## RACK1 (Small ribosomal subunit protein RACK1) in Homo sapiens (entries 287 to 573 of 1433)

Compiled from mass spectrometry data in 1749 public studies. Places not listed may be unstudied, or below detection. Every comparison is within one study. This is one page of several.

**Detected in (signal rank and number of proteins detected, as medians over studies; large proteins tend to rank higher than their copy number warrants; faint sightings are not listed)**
* GAMG cells	#170 of 7000 (2 studies, 84 to 260)
* cancer-associated fibroblasts	#170 of 6700 (2 studies, 160 to 180)
* ventricular zone	#100 of 2600 (1 study)
* colon cancer cells	#160 of 6100 (1 study)
* aortic endothelial cells	#160 of 6100 (2 studies, 130 to 190)
* HPAC cells	#100 of 2400 (3 studies, 89 to 200)
* iPSC-derived myoblasts	#160 of 5700 (1 study)
* RS4;11 cells	#160 of 5800 (1 study)
* pericytes (Homo sapiens with Severe acute respiratory syndrome coronavirus 2)	#170 of 6500 (1 study)
* meibomian gland carcinoma cells	#130 of 3800 (1 study)
* PC-3 cells	#160 of 5800 (10 studies, middle half 140 to 190)
* ARPE-19 cells	#170 of 6600 (2 studies, 160 to 170)
* umbilical vein endothelial cells	#130 of 4100 (6 studies, 46 to 150)
* HFF-1 cells	#140 of 4700 (4 studies, 99 to 350)
* CD34+ hematopoietic stem/progenitor cells	#170 of 7000 (1 study)
* cerebral organoids	#150 of 5400 (9 studies, middle half 130 to 340)
* embryonic stem cells	#180 of 7100 (6 studies, 73 to 310)
* CFPAC-1 cells	#98 of 2200 (2 studies, 94 to 100)
* AsPC-1 cells	#130 of 4000 (3 studies, 110 to 140)
* HEL92.1.7 cells	#160 of 5800 (1 study)
* astrocytes (Homo sapiens with Severe acute respiratory syndrome coronavirus 2)	#160 of 5600 (1 study)
* colorectal cancer organoids	#140 of 4600 (4 studies, 48 to 530)
* U2OS cells	#150 of 4800 (20 studies, middle half 120 to 220)
* enteroids	#170 of 6300 (1 study)
* SK-N-BE(2) cells (Homo sapiens with Human alphaherpesvirus 3)	#160 of 5600 (1 study)
* LNCaP cells	#150 of 5000 (8 studies, middle half 74 to 190)
* pancreatic duct-like organoids	#140 of 4200 (1 study)
* MRC-5 cells	#130 of 3500 (3 studies, 100 to 440)
* OCI-AML3 cells	#140 of 4300 (3 studies, 100 to 180)
* Merkel cell carcinoma xenograft tumor (Homo sapiens with Mus musculus)	#220 of 11000 (1 study)
* Kasumi-1 cells	#140 of 4500 (3 studies, 140 to 160)
* Huh7 cells (Homo sapiens with Poliovirus)	#91 of 1800 (1 study)
* medulloblastoma tumor	#200 of 8300 (1 study)
* SCC-25 cells	#120 of 3300 (1 study)
* Caco-2 cells	#140 of 4500 (7 studies, 25 to 330)
* BxPC-3 cells	#120 of 3300 (3 studies, 100 to 130)
* THP-1 cells	#140 of 4400 (19 studies, middle half 91 to 170)
* iPSC-derived cardiac cells	#180 of 6800 (1 study)
* HFF-1 cells (Homo sapiens with Monkeypox virus)	#120 of 3000 (1 study)
* cardiac fibroblasts	#120 of 3200 (2 studies, 87 to 160)
* hCMEC/D3 cells	#160 of 5500 (2 studies, 150 to 180)
* colorectal adenoma	#160 of 5200 (2 studies, 110 to 210)
* microglia	#190 of 7200 (1 study)
* HMy2.C1R cells	#190 of 7700 (1 study)
* SW1710 cells	#110 of 2500 (1 study)
* BT-20 cells	#170 of 6000 (2 studies, 120 to 220)
* HSC-6 cells	#130 of 3200 (1 study)
* fibroblasts (Homo sapiens with human cytomegalovirus)	#180 of 6600 (1 study)
* NB4 cells	#160 of 4900 (2 studies, 140 to 180)
* MEL202 R625G-DEG cells	#200 of 7900 (1 study)
* iPSC-derived podocytes	#130 of 3400 (1 study)
* COR-L24 cells	#210 of 8500 (1 study)
* MDA-MB-231 cells	#140 of 4100 (40 studies, middle half 94 to 210)
* GP2d cells	#180 of 6200 (1 study)
* A549 cells (Homo sapiens with Simian adenovirus Y25 with Severe acute respiratory syndrome coronavirus 2)	#180 of 6400 (1 study)
* MM.1S cells	#170 of 5600 (8 studies, middle half 130 to 350)
* DAOY cells	#170 of 5900 (2 studies, 35 to 310)
* THP-1 macrophages (Homo sapiens with Vaccinia virus)	#190 of 7200 (1 study)
* gingival fibroblasts (Homo sapiens with Human alphaherpesvirus 1)	#160 of 5200 (1 study)
* A549-ACE2 cells (Homo sapiens with Severe acute respiratory syndrome coronavirus 2)	#170 of 5700 (3 studies, 140 to 540)
* brain endothelial cells	#210 of 8500 (1 study)
* GSC456 glioblastoma stem cells	#190 of 7000 (1 study)
* A-498 cells	#170 of 5300 (2 studies, 62 to 270)
* MDA-MB-231-LM2 cells	#170 of 5600 (1 study)
* iPSC-derived astrocytes (Homo sapiens with JC polyomavirus)	#200 of 7600 (1 study)
* glioma stem cells	#190 of 7000 (3 studies, 160 to 200)
* RD cells (Homo sapiens with Enterovirus A71)	#120 of 2600 (1 study)
* activated CD4+ T cells	#140 of 3400 (1 study)
* MOLT-4 cells	#170 of 5600 (2 studies)
* A549-ACE2 cells (Homo sapiens with Severe acute respiratory syndrome-related coronavirus)	#180 of 5700 (1 study)
* A549 cells (Homo sapiens with Influenza A virus)	#200 of 7100 (4 studies, 61 to 350)
* double-positive cells	#180 of 5800 (1 study)
* HSMM-C3 cells	#150 of 4100 (1 study)
* neural progenitor cells	#150 of 4000 (6 studies, 80 to 400)
* SeAx cells	#140 of 3500 (1 study)
* iPSC-derived neural stem cells	#91 of 1500 (1 study)
* SK-HEP-1 cells	#140 of 3600 (1 study)
* VCaP cells	#190 of 6300 (2 studies, 94 to 280)
* neuroepithelial stem cells	#130 of 3200 (1 study)
* OV231 cells	#200 of 7200 (1 study)
* A549-ACE2 cells	#180 of 5700 (3 studies, 120 to 470)
* skin-derived mast cells	#150 of 4100 (1 study)
* SUP-T1 cells	#120 of 2700 (2 studies, 55 to 190)
* SNU-387 cells	#190 of 6300 (2 studies, 180 to 200)
* iPSC-derived neural stem cells (Homo sapiens with Zika virus)	#92 of 1500 (1 study)
* Ewing sarcoma xenograft tumors (Homo sapiens with Mus musculus)	#180 of 5600 (1 study)
* conventional CD4+ T cells	#130 of 3000 (1 study)
* 786-O cells	#96 of 1600 (3 studies, 54 to 270)
* NCI-H23 cells	#180 of 5400 (2 studies, 130 to 230)
* NUGC-4 cells	#120 of 2300 (1 study)
* HFFF-TERT fibroblasts (Homo sapiens with human cytomegalovirus)	#180 of 5800 (1 study)
* ME-1 cells	#180 of 5800 (1 study)
* H441 cells	#210 of 7600 (3 studies, 120 to 280)
* maternal-fetal contact region	#84 of 1200 (1 study)
* MEG-01 cells	#210 of 7300 (2 studies, 130 to 290)
* Huh7 cells (Homo sapiens with Dengue virus)	#100 of 1800 (1 study)
* skin dermal-epidermal junction	#74 of 920 (1 study)
* KM12 cells	#180 of 5500 (2 studies, 100 to 260)
* A549 cells (Homo sapiens with Human adenovirus C serotype 5)	#180 of 5600 (1 study)
* HUVEC	#190 of 6000 (7 studies, 86 to 420)
* Panc 10.05 cells	#180 of 5500 (1 study)
* Hep3B2.1-7 cells	#200 of 6600 (1 study)
* jejunal mucosa	#200 of 6400 (1 study)
* honeycomb cyst airway	#150 of 3500 (1 study)
* H9 embryonic stem cells	#170 of 4600 (1 study)
* Caco-2 cells (Homo sapiens with Severe acute respiratory syndrome coronavirus 2)	#180 of 5100 (4 studies, 84 to 460)
* Calu-3 cells	#210 of 7400 (2 studies, 120 to 310)
* H1688 cells	#120 of 2200 (1 study)
* 451Lu cells	#160 of 4000 (1 study)
* OMM2.5 cells	#140 of 3400 (1 study)
* MKL-1 cells (Homo sapiens with Merkel cell polyomavirus)	#160 of 3900 (1 study)
* iPSC-derived microglia	#170 of 4800 (4 studies, 81 to 560)
* N/TERT-1 keratinocytes	#210 of 6900 (1 study)
* endometrium	#160 of 4000 (1 study)
* OKF6/TERT1 cells	#160 of 4100 (1 study)
* cardiac organoids	#180 of 5200 (2 studies, 150 to 210)
* regulatory T cells	#140 of 3100 (1 study)
* cardiac endothelial cells	#230 of 8400 (1 study)
* IMR-90 cells	#220 of 7500 (1 study)
* QBI-293 cells	#210 of 7000 (1 study)
* OVCAR-3 cells	#220 of 7300 (3 studies, 170 to 300)
* differentiated neural progenitor cells	#200 of 5900 (1 study)
* vertebra	#190 of 5700 (1 study)
* blastocyst	#190 of 5800 (1 study)
* Tig120 fibroblasts	#150 of 3500 (1 study)
* dermal fibroblasts	#190 of 5300 (10 studies, middle half 160 to 360)
* pancreatic tumor epithelium	#150 of 3200 (1 study)
* hESC-derived organoids	#220 of 7200 (1 study)
* mesenchymal stem cells	#180 of 4800 (4 studies, 100 to 280)
* SiHa cells	#99 of 1400 (1 study)
* HMEC-1 cells	#150 of 3300 (1 study)
* thymus	#140 of 3100 (1 study)
* RMG-1 cells	#130 of 2500 (1 study)
* bone marrow leukemic blasts	#120 of 2200 (1 study)
* iPSC-derived neural cells	#240 of 8300 (1 study)
* OE19 cells	#150 of 3200 (1 study)
* SK-N-BE(2) cells	#210 of 6600 (2 studies, 180 to 240)
* colon organoids	#150 of 3300 (3 studies, 99 to 240)
* 22Rv1 cells	#190 of 5100 (9 studies, middle half 120 to 280)
* HLE-B3 cells	#180 of 4600 (1 study)
* endothelial colony forming cells	#240 of 8300 (1 study)
* cultured breast cell line	#220 of 6900 (1 study)
* 1411H cells	#120 of 2100 (1 study)
* EGI-1 cells	#210 of 5800 (1 study)
* breast tumor	#150 of 3200 (9 studies, middle half 140 to 370)
* lung endothelial cells	#250 of 8500 (1 study)
* NCI-H838 cells	#150 of 3100 (1 study)
* Huh7 xenograft tumor (Homo sapiens with Mus musculus)	#180 of 4400 (1 study)
* jejunal enterocytes	#210 of 6200 (1 study)
* SU-DIPGXIII cells	#140 of 2600 (1 study)
* skeletal muscle myotubes	#160 of 3400 (2 studies, 91 to 230)
* cervical squamous cell carcinoma cells	#220 of 6300 (1 study)
* MDA-MB-415 cells	#170 of 4000 (1 study)
* iPS cells	#160 of 3400 (5 studies, 87 to 200)
* iPSC-derived cardiomyocytes	#190 of 4600 (8 studies, middle half 120 to 240)
* Huh7 cells (Homo sapiens with MERS coronavirus)	#230 of 6900 (1 study)
* liver endothelial cells	#250 of 8400 (1 study)
* induced neurons	#210 of 5900 (5 studies, 120 to 910)
* SK-N-SH cells (Homo sapiens with Severe acute respiratory syndrome coronavirus 2)	#190 of 4600 (1 study)
* ovarian carcinoma	#180 of 4400 (1 study)
* lymphoblastoid cells	#170 of 3600 (2 studies, 150 to 190)
* trophectoderm stem cells	#150 of 3000 (1 study)
* macrophages	#170 of 3600 (2 studies, 120 to 210)
* neurons	#210 of 5800 (1 study)
* colorectal tumor	#180 of 4000 (5 studies, 130 to 280)
* HCC1937 cells	#180 of 4100 (1 study)
* umbilical cord blood	#130 of 2200 (1 study)
* coronary artery endothelial cells	#180 of 3900 (4 studies, 130 to 300)
* kidney endothelial cells	#260 of 8500 (1 study)
* RERF-LC-KJ cells	#160 of 3300 (1 study)
* LNCaP-abl cells	#120 of 1900 (1 study)
* OCI cells	#150 of 2900 (1 study)
* hepatic progenitor cells	#170 of 3400 (1 study)
* CD8+ T cells	#140 of 2400 (4 studies, 76 to 300)
* Hs68 cells	#98 of 1200 (1 study)
* U-87 MG cells	#210 of 5200 (4 studies, 100 to 590)
* iPSC-derived dopaminergic neurons	#270 of 8800 (1 study)
* T47D cells	#190 of 4300 (8 studies, middle half 150 to 230)
* cytotrophoblast progenitor cells	#160 of 2900 (1 study)
* myoblasts	#150 of 2700 (2 studies, 140 to 160)
* BT-474 cells	#220 of 5800 (4 studies, 91 to 410)
* MCF7 and T47D cells	#250 of 7400 (1 study)
* BT-549 cells	#220 of 5900 (4 studies, 85 to 320)
* ReN-derived astrocytes	#140 of 2300 (1 study)
* H460 cells	#200 of 4800 (2 studies, 78 to 330)
* OVCAR-8 cells	#230 of 6000 (3 studies, 98 to 260)
* PeTa cells	#180 of 3700 (1 study)
* hepatic stellate cells	#240 of 6400 (1 study)
* SNU-C5 cells (Homo sapiens with Escherichia coli)	#280 of 9100 (1 study)
* A549-hACE2 cells (Homo sapiens with Severe acute respiratory syndrome coronavirus 2)	#240 of 6700 (1 study)
* epidermis of skin equivalent	#180 of 3700 (1 study)
* NB1 cells	#270 of 8300 (2 studies, 86 to 460)
* A549-hACE2 cells	#250 of 6700 (1 study)
* tumor-associated macrophages	#210 of 4700 (2 studies, 160 to 250)
* skin fibroblasts	#190 of 3900 (10 studies, middle half 120 to 230)
* brain organoids (Homo sapiens with Oropouche virus)	#220 of 5200 (1 study)
* bone marrow mesenchymal progenitor cells	#180 of 3500 (1 study)
* HaCaT cells	#140 of 2200 (10 studies, middle half 110 to 230)
* HaCaT cells (Homo sapiens with Human alphaherpesvirus 1)	#230 of 5800 (1 study)
* skeletal muscle organoids	#92 of 920 (1 study)
* monocytes (Homo sapiens with Zika virus)	#160 of 2800 (1 study)
* stem cell-derived cerebral organoids	#230 of 5600 (1 study)
* BPH1 cells	#120 of 1600 (1 study)
* iPSC-derived neural stem cells (Homo sapiens with Dengue virus)	#120 of 1500 (1 study)
* SK-OV-3 cells	#190 of 3900 (5 studies, 77 to 600)
* myoblasts (Homo sapiens with Zika virus)	#180 of 3300 (1 study)
* naive B cells	#130 of 1800 (1 study)
* blood outgrowth endothelial cells	#280 of 8300 (1 study)
* PNT1A cells	#230 of 5300 (1 study)
* small airway	#160 of 2600 (1 study)
* SK-BR-3 cells	#230 of 5600 (3 studies, 190 to 340)
* KM12L4a cells	#240 of 5600 (1 study)
* MO3.13 cells	#130 of 1800 (4 studies, 23 to 360)
* vertebra bone marrow	#230 of 5400 (1 study)
* skull	#200 of 4200 (2 studies, 170 to 240)
* induced regulatory T cells	#190 of 3500 (1 study)
* H1792 cells	#170 of 2900 (1 study)
* THP-1 cells (Homo sapiens with Mycobacterium marinum)	#180 of 3100 (1 study)
* iPSC-derived macrophages	#210 of 4500 (4 studies, 180 to 260)
* Huh7 cells (Homo sapiens with Severe acute respiratory syndrome coronavirus 2)	#240 of 5900 (2 studies, 160 to 330)
* SNU-C5 cells	#280 of 8000 (1 study)
* stem cell-derived cardiomyocyte aggregates	#200 of 4000 (1 study)
* pancreatic tumor	#230 of 5100 (4 studies, 180 to 290)
* breast cell lines	#160 of 2300 (1 study)
* CD8+ CAR-T cells	#260 of 6400 (1 study)
* olfactory mucosa	#190 of 3300 (1 study)
* 1BR3-hTERT cells	#280 of 7400 (1 study)
* trophoblast stem cells	#230 of 5200 (2 studies, 83 to 390)
* AMO-1 cells	#240 of 5300 (1 study)
* bronchial epithelial cells (Homo sapiens with Severe acute respiratory syndrome-related coronavirus)	#240 of 5400 (1 study)
* NT2 cells	#260 of 6100 (2 studies, 160 to 350)
* brainstem organoids	#180 of 3000 (1 study)
* bronchial epithelial cells (Homo sapiens with Severe acute respiratory syndrome coronavirus 2)	#240 of 5400 (1 study)
* intermediate monocytes	#210 of 4100 (1 study)
* iPSC-derived skeletal muscle cells	#110 of 1200 (1 study)
* TIG-3 cells	#270 of 6700 (1 study)
* alveolar type 2 epithelial cells	#170 of 2600 (1 study)
* RH36 cells	#220 of 4300 (1 study)
* podocytes	#170 of 2700 (2 studies, 130 to 220)
* THP-1 macrophages	#190 of 3200 (11 studies, middle half 130 to 230)
* HFFF2 cells (Homo sapiens with Human betaherpesvirus 5)	#280 of 6800 (1 study)
* pancreatic neuroendocrine neoplasm	#280 of 7000 (1 study)
* AC16 cells (Homo sapiens with Severe acute respiratory syndrome coronavirus 2)	#220 of 4400 (1 study)
* bronchial epithelial cells	#210 of 3700 (3 studies, 120 to 270)
* 92-1 cells	#180 of 2900 (1 study)
* HFFF-TERT fibroblasts (Homo sapiens with Vaccinia virus)	#280 of 6900 (2 studies, 160 to 410)
* iPSC-derived midbrain dopaminergic neurons	#280 of 6800 (2 studies, 170 to 400)
* NCI-H1568 cells	#290 of 7200 (1 study)
* MNT-1 cells	#260 of 5800 (2 studies, 160 to 370)
* KGN cells	#220 of 4100 (3 studies, 130 to 290)
* ERα-CALUX cells	#240 of 4700 (1 study)
* epithelium overlying fibroblastic foci	#180 of 2500 (1 study)
* craniopharyngioma	#210 of 3600 (1 study)
* VM-Cub-1 cells	#170 of 2400 (1 study)
* pheochromocytoma cells	#210 of 3600 (1 study)
* valve interstitial cells	#310 of 7600 (1 study)
* Expi293F cells	#210 of 3400 (1 study)
* patient-derived glioblastoma cells	#230 of 4100 (1 study)
* LM2 cells	#310 of 7400 (1 study)
* dermal lymphatic endothelial cells	#240 of 4600 (1 study)
* Huh-7 Lunet cells	#190 of 2700 (1 study)
* breast lobules	#110 of 900 (1 study)
* acute myeloid leukemia cells	#240 of 4300 (1 study)
* cortical neurons	#170 of 2200 (1 study)
* iris	#190 of 2800 (1 study)
* HFF-1 cells (Homo sapiens with Human betaherpesvirus 5)	#260 of 5100 (1 study)
* C3A cells	#220 of 3400 (1 study)
* OMM2.3 cells	#210 of 3300 (1 study)
* A549 cells (Homo sapiens with Severe acute respiratory syndrome coronavirus 2)	#230 of 4100 (4 studies, 90 to 280)
* LN-18 cells	#180 of 2300 (1 study)
* monocyte-derived macrophages	#230 of 3900 (10 studies, middle half 200 to 440)
* TT cells	#330 of 8100 (1 study)
* head and neck squamous cell carcinoma tumor	#360 of 9200 (1 study)
* iPSC-derived midbrain progenitor cells	#300 of 6700 (1 study)
* kidney organoids	#230 of 3800 (2 studies, 210 to 250)
* bone marrow mesenchymal stromal cells	#260 of 4800 (2 studies, 240 to 280)
* nasal epithelium ALI culture	#250 of 4300 (1 study)
* MDA-MB-436 cells	#150 of 1600 (1 study)
* UPMM3 cells	#210 of 3200 (1 study)
* Caki-1 cells	#180 of 2200 (3 studies, 54 to 650)
* prostate tumor xenograft	#150 of 1500 (1 study)
* HCC827 cells	#260 of 4500 (2 studies, 220 to 280)
* HFFF-TERT fibroblasts	#320 of 6900 (2 studies, 170 to 460)
* glioblastoma	#220 of 3200 (7 studies, 59 to 910)
* H1944 cells	#200 of 2700 (1 study)
* metastatic pancreatic ductal adenocarcinoma tumor	#320 of 7000 (1 study)
* dentate gyrus	#270 of 4900 (1 study)